# Pseudomonas aeruginosa pntAA NAD(P) transhydrogenase subunit alpha part 1

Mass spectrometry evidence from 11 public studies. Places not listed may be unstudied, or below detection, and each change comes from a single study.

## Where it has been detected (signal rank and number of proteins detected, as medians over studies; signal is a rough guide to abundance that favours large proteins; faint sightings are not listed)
* intracellular in epithelial cells (Pseudomonas aeruginosa with Homo sapiens); #1100 of 4200 (1 study)
* cultured cells; #1100 of 2800 (9 studies, middle half 730 to 1200)
* cultured cells (Pseudomonas aeruginosa with Pseudomonas phage phiKZ); #1700 of 3000 (2 studies, 1500 to 1800)
* cultured cells (Pseudomonas aeruginosa with Pseudomonas phage WCHPA-P1); #2200 of 3400 (1 study)

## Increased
* hydrogen peroxide (2 h) vs untreated 2 h control — Pseudomonas aeruginosa clinical isolate LESB58 grown in cation-adjusted Mueller-Hinton broth — 1.6× (n=4)

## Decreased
* carbenicillin (4 h) vs untreated 4 h control — Pseudomonas aeruginosa clinical isolate LESB58 grown in cation-adjusted Mueller-Hinton broth — 1.7× (n=4)